# Pseudomonas aeruginosa rhlC (Rhamnosyltransferase 2)

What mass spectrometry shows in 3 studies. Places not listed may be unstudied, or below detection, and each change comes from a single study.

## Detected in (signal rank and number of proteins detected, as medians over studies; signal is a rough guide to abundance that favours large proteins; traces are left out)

* cultured cells: rank 2000 of 4200 (2 studies, 1400 to 2700)

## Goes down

* oxaborole-resistant mutant 7 vs wild type, in Pseudomonas aeruginosa cultured in LB medium to early stationary phase: 1.8-fold (n=4)
* oxaborole-resistant mutant 11 vs wild type, in Pseudomonas aeruginosa cultured in LB medium to early stationary phase: 2.9-fold (n=4)
* transition to carbon starvation (immediately after switch) vs 48 h nitrogen starvation, in Pseudomonas aeruginosa UCBPP-PA14 cells in MOPS minimal medium: 2.9-fold (n=4)
* 24 h carbon starvation (after nitrogen starvation) vs 48 h nitrogen starvation, in Pseudomonas aeruginosa UCBPP-PA14 cells in MOPS minimal medium: 7-fold (n=4)